== MAP7D2 – MAP7 domain-containing protein 2 in Homo sapiens ==

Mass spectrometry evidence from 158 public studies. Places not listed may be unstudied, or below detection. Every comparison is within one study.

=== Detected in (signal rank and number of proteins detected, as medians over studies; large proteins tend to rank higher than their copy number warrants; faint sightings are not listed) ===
* perirhinal cortex: no. 300 of 4900 (1 study)
* A-498 cells: no. 400 of 7400 (1 study)
* oocytes: no. 460 of 1900 (1 study)
* endometrium: no. 700 of 4000 (1 study)
* testis: no. 900 of 5700 (1 study)
* prefrontal cortex: no. 1200 of 8500 (1 study)
* germinal vesicle oocytes: no. 1100 of 6000 (1 study)
* 2-cell embryo: no. 1200 of 6100 (1 study)
* Merkel cell carcinoma xenograft tumor (Homo sapiens with Mus musculus): no. 1600 of 11000 (1 study)
* midbrain organoids: no. 1300 of 6300 (1 study)
* dorsolateral prefrontal cortex: no. 910 of 2800 (1 study)
* blastocyst: no. 1400 of 5800 (1 study)
* KCNR cells: no. 1700 of 8700 (1 study)
* MAST109 cells: no. 1700 of 8700 (1 study)
* SW480 cells: no. 1700 of 7900 (5 studies, 1500 to 2700)
* VL-17A cells: no. 1600 of 6100 (1 study)
* K029A cells: no. 1900 of 6600 (1 study)
* Mast97 cells: no. 2300 of 8700 (1 study)
* hippocampus: no. 1600 of 4100 (2 studies, 1500 to 1800)
* cerebral cortex: no. 2000 of 5500 (4 studies, 1600 to 3400)
* white matter: no. 2000 of 5200 (2 studies, 1600 to 2300)
* GP2d cells: no. 2200 of 6200 (1 study)
* brainstem: no. 1800 of 4000 (1 study)
* medulla oblongata: no. 1500 of 2900 (1 study)
* hippocampal graft (Homo sapiens with Mus musculus): no. 2500 of 7600 (1 study)
* cerebellum: no. 1900 of 3900 (1 study)
* SW620 cells: no. 2700 of 6800 (3 studies, 2400 to 3500)
* frontal cortex: no. 2200 of 4100 (3 studies, 680 to 2200)
* SW480 and SW620 cells: no. 2100 of 3700 (1 study)
* occipital cortex: no. 2200 of 3800 (1 study)
* motor cortex: no. 2000 of 3000 (1 study)
* substantia nigra: no. 2500 of 4800 (3 studies, 700 to 2900)
* premotor cortex: no. 2200 of 3700 (1 study)
* Purkinje cells: no. 2200 of 3400 (1 study)
* PANC-1 cells: no. 3400 of 7800 (3 studies, 3400 to 4700)
* skeletal muscle: no. 2800 of 5100 (1 study)
* HEK293T cells: no. 3300 of 7100 (12 studies, middle half 2500 to 4100)
* cancer cell lines: no. 3300 of 7300 (1 study)
* Caco-2 cells (Homo sapiens with Severe acute respiratory syndrome coronavirus 2): no. 2900 of 5200 (3 studies, 2800 to 3500)
* brain: no. 2800 of 4700 (3 studies, 2600 to 3500)
* Flp-In T-REx 293 cells: no. 3800 of 8300 (1 study)
* A549 cells (Homo sapiens with Simian adenovirus Y25 with Severe acute respiratory syndrome coronavirus 2): no. 3300 of 6400 (1 study)
* NB1 cells: no. 3900 of 8300 (2 studies, 3100 to 4700)
* HEK293 cells: no. 3700 of 7100 (13 studies, middle half 2800 to 4400)
* Caco-2 cells: no. 3500 of 6300 (2 studies, 3400 to 3500)
* colon organoids: no. 3900 of 7500 (1 study)
* Huh7 cells (Homo sapiens with MERS coronavirus): no. 3700 of 6900 (1 study)
* A549 cells: no. 3900 of 7300 (11 studies, middle half 3500 to 4800)
* SEM cells: no. 4100 of 8100 (1 study)
* HEK293 Flp-In cells: no. 4400 of 8400 (1 study)
* Huh7 cells: no. 4200 of 7500 (2 studies, 3600 to 4700)
* HepG2 cells: no. 4200 of 7700 (7 studies, 2200 to 5500)
* Huh7 cells (Homo sapiens with SARS coronavirus): no. 3900 of 6500 (1 study)
* T-REx-293 cells: no. 4600 of 8900 (1 study)
* iPSC-derived neurons: no. 4300 of 7500 (2 studies, 4100 to 4500)
* colorectal cancer organoids: no. 4000 of 6200 (1 study)
* A549 cells (Homo sapiens with Influenza A virus): no. 4900 of 8800 (2 studies, 3600 to 6200)
* Calu-3 cells (Homo sapiens with Severe acute respiratory syndrome coronavirus 2): no. 4600 of 7400 (1 study)
* SaOS-2 cells: no. 4500 of 7000 (1 study)
* SH-SY5Y cells: no. 5200 of 9000 (4 studies, 2300 to 6100)
* BT-549 cells: no. 4700 of 7500 (1 study)
* Calu-3 cells: no. 4700 of 7400 (1 study)
* HT-1080 cells: no. 5100 of 8200 (1 study)
* pancreatic islets: no. 4800 of 6900 (1 study)
* TT cells: no. 5400 of 8100 (1 study)
* iPSC-derived macrophages: no. 5700 of 9100 (1 study)
* MD55A3 cells: no. 5300 of 7700 (1 study)
* colorectal tumor: no. 6100 of 10000 (1 study)
* iPSC-derived dopaminergic neurons: no. 5900 of 8800 (1 study)

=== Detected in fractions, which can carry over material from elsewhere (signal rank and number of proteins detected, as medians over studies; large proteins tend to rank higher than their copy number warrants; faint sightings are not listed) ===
* substantia nigra, neuromelanin granules: no. 330 of 1800 (1 study)
* hippocampus, lysis buffer extract: no. 670 of 4300 (1 study)
* T47D cells, mitochondria: no. 620 of 2100 (1 study)
* hippocampus, RIPA buffer extract: no. 950 of 4200 (1 study)
* angular gyrus, sarkosyl-insoluble fraction: no. 2100 of 7500 (1 study)

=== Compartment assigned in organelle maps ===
* nucleus (UniProt gives cytoplasm and cytoskeleton): NCI-H1975 cells
* microtubule cytoskeleton: HEK293 cells
* cytosol, including cytoskeleton: HCC827 cells
* nucleus: HEK293 cells
* ribosome and protein complexes: A549 cells

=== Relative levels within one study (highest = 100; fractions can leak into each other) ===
* BT-549 cells 100, HCC70 cells 58, HCC1187 cells 40, SK-BR-3 cells 39, down to HCC1954 cells 12
* MDA-MB-157 cells 100, SUM149PT cells 52, HCC38 cells 29, HCC1143 cells 21, down to T47D cells 16
* HCC1599 cells 100, BT-549 cells 98, MDA-MB-468 cells 62, HCC1937 cells 58, down to MDA-MB-453 cells 27
* COG-LL-394h cells 100, COG-LL-356h cells 58, COG-LL-402h cells 56, HPB-ALL cells 25, down to ALL-PO cells 8
* SNU-182 cells 100, HepG2 cells 42, Huh7 cells 41, PLC/PRF/5 cells 26, down to HLE cells 6

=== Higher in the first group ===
* cortical organoids (IDMA medium) vs undifferentiated iPSCs — 10-week cortical organoids differentiated from human induced pluripotent stem cells vs human induced pluripotent stem cells (UCLiOO017-A-1 line) — quantified only in IDMA organoid (n=3)
* embryoid body differentiation vs undifferentiated stem cells — embryoid bodies differentiated from human H9 embryonic stem cells vs human H9 embryonic stem cells — 1.8x (n=3)
* YRDC knockdown vs control knockdown, both in high threonine medium — human GSC456 glioblastoma stem cells — 1.3x (n=4)
* MRPS27 knockout vs wild type — human HEK293 cells — 2.9x (n=4)
* Ngn2-induced neurons (18 days) vs hiPSCs — human hiPSC-derived Ngn2-induced neurons vs human hiPSCs — 20x (n=2)
* day 7 of neuronal induction vs undifferentiated iPSCs — human iPSC-derived cells carrying doxycycline-inducible NGN2, cultured feeder-free — quantified only in Day 7 neurons (n=3)
* day 14 of neuronal induction vs undifferentiated iPSCs — human iPSC-derived cells carrying doxycycline-inducible NGN2, cultured feeder-free — quantified only in Day 14 neurons (n=3)
* day 14 of neuronal differentiation vs undifferentiated iPSCs — human KOLF2.1J iPSCs differentiated into neurons in culture — 120x (n=5)
* day 21 of neuronal differentiation vs undifferentiated iPSCs — human KOLF2.1J iPSCs differentiated into neurons in culture — 350x (n=5)
* day 28 of neuronal differentiation vs undifferentiated iPSCs — human KOLF2.1J iPSCs differentiated into neurons in culture — 610x (n=5)
* day 11 of differentiation vs day 0 iPSCs — human Ff-I01 iPSCs differentiated into hepatocyte-like cells in 2D culture — 1.7x (n=3)
* day 13 of differentiation vs day 0 iPSCs — human Ff-I01 iPSCs differentiated into hepatocyte-like cells in 2D culture — 2.6x (n=3)
* day 17 of differentiation vs day 0 iPSCs — human Ff-I01 iPSCs differentiated into hepatocyte-like cells in 2D culture — 4.3x (n=2)
* day 21 of differentiation vs day 0 iPSCs — human Ff-I01 iPSCs differentiated into hepatocyte-like cells in 2D culture — 3.2x (n=3)
* TA shRNA knockdown vs wild type (10 days) — human MKL-1 Merkel cell carcinoma cells — 2.1x (n=3)
* 100 nM crenolanib vs DMSO control — human MOLM-14 acute myeloid leukemia cells — 1.3x (n=3)
* 48 h after enzymatic dissociation vs undissociated monolayer — human induced pluripotent stem cell-derived retinal pigment epithelium monolayers — 1.3x (n=3)
* differentiation for 10 days vs undifferentiated, wild type — human SH-SY5Y neuroblastoma cells — 1.9x (n=3)
* 2% DMSO vs N2B27 medium without DMSO — human naive pluripotent stem cells differentiated in 2D culture toward trophectoderm — 1.5x

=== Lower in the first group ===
* 22Rv1 prostate cancer cells vs benign RWPE-1 cells, both in MEM — human 22Rv1 prostate cancer cells vs human RWPE-1 benign prostate epithelial cells — quantified only in RWPE-1 MEM (n=3)
* embryoid body differentiation vs undifferentiated stem cells — embryoid bodies differentiated from human HS980 embryonic stem cells vs human HS980 embryonic stem cells — 1.4x (n=3)
* L444P GCase overexpression vs empty vector — human Flp-In T-REx HEK293 cells inducibly expressing V5-FLAG-tagged GCase or empty vector — 1.9x (n=2)
* MFN2 knockout vs wild type — human HEK293 cells — 2x (n=5)
* hypoxia (1% O2, 1 week) vs normoxia (21% O2) — human HEK293 wild-type cells — quantified only in Normoxia (n=3)
* MG132 vs DMSO in complete medium — human HEK293T cells — 1.5x (n=4)
* MG132 vs DMSO in cysteine-free medium — human HEK293T cells — 1.8x (n=4)
* H1N1 (MOI 5, 48 h) vs mock infection — human iPSC-derived (KOLF2.1J) neurons differentiated for 21 days — 1.5x (n=3)
* H1N1 (MOI 5, 5 days) vs mock infection — human iPSC-derived (KOLF2.1J) neurons differentiated for 21 days — 2.6x (n=3)
* chronic BRAF-inhibitor resistant vs parental, both DMSO-treated — human K029A melanoma cells — 20x (n=3)
* LNCaP prostate cancer cells vs benign RWPE-1 cells, both in MEM — human LNCaP prostate cancer cells vs human RWPE-1 benign prostate epithelial cells — quantified only in RWPE-1 MEM (n=3)
* IFNγ (250 U/ml, 48 h) vs untreated — human MD55A3 melanoma cells — quantified only in Untreated (n=2)
* IFN-γ (48 h) vs no IFN-γ, both with PTP4A1 siRNA — human NCI-H1944 lung adenocarcinoma cells — 1.4x (n=3)
* PC3 prostate cancer cells vs benign RWPE-1 cells, both in MEM — human PC3 prostate cancer cells vs human RWPE-1 benign prostate epithelial cells — quantified only in RWPE-1 MEM (n=3)
* doxycycline-induced EWSR1-FLI1 knockdown vs untreated — human SK-ES-1 Ewing sarcoma cells with doxycycline-inducible EWSR1-FLI1 shRNA — 3.2x (n=3)
* SW620 vs SW480 cells — human SW620 colorectal adenocarcinoma cells vs human SW480 colorectal adenocarcinoma cells — 1.7x (n=3)
* semantic dementia vs non-demented controls — laser-microdissected grey matter of temporal cortex from human post-mortem brain — 1.8x (n=22)
* 1 nM R1881 for 28 h vs DMSO — human VCaP prostate cancer cells after 2 days in hormone-deprived medium — 1.6x (n=3)

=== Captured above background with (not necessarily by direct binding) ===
* full-length MKLP2-GFP pull-down vs GFP alone — GFP pull-downs from human cells — 38x (n=3)
* SH-SZT2 pull-down (starved) vs SH-GFP pull-down — anti-Strep pull-downs from human HEK293 Flp-In T-REx cells inducibly expressing SH-tagged bait — 8.8x (n=6)
* TurboID-UPF3B wild type vs TurboID control — proximity-labelled proteins in human Flp-In T-REx 293 UPF3B knockout cells — quantified only in UPF3B wild type (n=3)
* PSMA4-miniTurbo pull-down vs miniTurbo-only control pull-down, both untreated — streptavidin pull-downs of biotinylated proteins from human HEK293 (Flp-In T-REx) cells expressing PSMA4-miniTurbo vs streptavidin pull-downs of biotinylated proteins from human HEK293 (Flp-In T-REx) cells expressing miniTurbo alone — 2.2x (n=4)
* GFP-NRBP1 pull-down vs wild-type cells (no GFP), untreated — anti-GFP pull-downs from human HEK293 cells — 9.2x (n=5, technical repeats)
* GFP-NRBP1 pull-down vs wild-type cells (no GFP), both treated with 0.5 M sorbitol for 30 min — anti-GFP pull-downs from human HEK293 cells — 7.8x (n=5, technical repeats)
* HDAC1-BirA* pull-down vs BirA*-NLS — streptavidin pull-downs from human HEK293T cells transiently expressing BirA* fusion proteins — 2.4x (n=3)
* BioID-Myc-EYA4 pull-down vs BioID-Myc alone — streptavidin pull-downs of biotinylated proteins from human HEK293T cells expressing BioID-Myc constructs — 3.4x (n=4)
* Af1521 beads vs empty beads, with macrodomain 1 mutant PARP14 expressed — Af1521 macrodomain pull-downs from human HEK293T cells expressing YFP-PARP14 vs empty control-bead pull-downs from human HEK293T cells expressing YFP-PARP14 — 2.5x (n=5, technical repeats)

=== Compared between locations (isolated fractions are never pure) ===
* FOXJ1-positive vs FOXJ1-negative epithelium — laser-microdissected epithelial cells from human fallopian tube lesions and high-grade serous carcinoma — 2.8x higher (n=25)
* HepG2 cells vs PH5CH hepatocytes — Homo sapiens — 2.4x higher (n=3)

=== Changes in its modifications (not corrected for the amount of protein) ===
* S148 phosphorylation (Q96T17): 10% serum (10 min) vs untreated — human ML-1 cells — 20x higher (n=4)
* S186 phosphorylation (Q96T17): 10% serum (10 min) vs untreated — human ML-1 cells — 8.2x higher (n=4)
* S273 phosphorylation (Q96T17): LB-100 (4 µM, 12 h) vs untreated — human SW-480 colorectal adenocarcinoma cells — 3.8x higher (n=4)
* S290 phosphorylation (Q96T17): HBSS starvation (1 h) vs fed DMEM — human A549 cells — 2x lower (n=6)
* S290 phosphorylation (Q96T17): MRTX1257 (72 h) vs DMSO — human NCI-H358 lung cancer cells — 1.4x higher (n=4)
* S290 phosphorylation (Q96T17): vvDD-IL2 vaccinia virus infection vs mock — human PANC-1 pancreatic carcinoma cells — 1.4x lower (n=4)
* S290 phosphorylation (Q96T17): 1 day vs 0 min of differentiation — human pluripotent stem cells differentiating into cerebral organoids — 1.4x higher (n=4)
* S290 phosphorylation (Q96T17): 8 days vs 0 min of differentiation — human pluripotent stem cells differentiating into cerebral organoids — 1.3x higher (n=4)
* S290 phosphorylation (Q96T17): LB-100 (4 µM, 12 h) vs untreated — human SW-480 colorectal adenocarcinoma cells — 2x higher (n=4)
* S304 phosphorylation (Q96T17): vvDD-IL2 vaccinia virus infection vs mock — human PANC-1 pancreatic carcinoma cells — 1.6x lower (n=4)
* S304 phosphorylation (Q96T17): MRTX1257 (24 h) vs DMSO — human SW837 colorectal cancer cells — 1.4x lower (n=4)
* S315 phosphorylation (Q96T17): MRTX1257 (24 h) vs DMSO — human NCI-H358 lung cancer cells — 1.6x lower (n=4)
* S315 phosphorylation (Q96T17): vvDD-IL2 vaccinia virus infection vs mock — human PANC-1 pancreatic carcinoma cells — 1.5x lower (n=4)
* S315 phosphorylation (Q96T17): 4 days vs 0 min of differentiation — human pluripotent stem cells differentiating into cerebral organoids — 1.7x lower (n=4)
* S315 phosphorylation (Q96T17): 8 days vs 0 min of differentiation — human pluripotent stem cells differentiating into cerebral organoids — 1.5x lower (n=4)
* S315 phosphorylation (Q96T17): LB-100 (4 µM, 12 h) vs untreated — human SW-480 colorectal adenocarcinoma cells — 1.7x higher (n=4)
* S557 phosphorylation (Q96T17): DYRK1A(WT)-SFB overexpression vs parental — human RPE-1 retinal pigment epithelial cells — 1.7x lower (n=4)
* S557 phosphorylation (Q96T17): kinase-dead DYRK1A(K188R)-SFB vs wild-type DYRK1A-SFB overexpression — human RPE-1 retinal pigment epithelial cells — 1.6x higher (n=4)
* S702 phosphorylation (Q96T17): MRTX1257 (72 h) vs DMSO — human SW837 colorectal cancer cells — 2x higher (n=4)
* S721 phosphorylation (Q96T17): vvDD-IL2 vaccinia virus infection vs mock — human PANC-1 pancreatic carcinoma cells — 1.3x higher (n=4)
* T551 phosphorylation (Q96T17): trametinib (1 µM, 2 h) vs DMSO — human WM239a melanoma cells stably expressing BRAF V600E — 35x lower (n=4)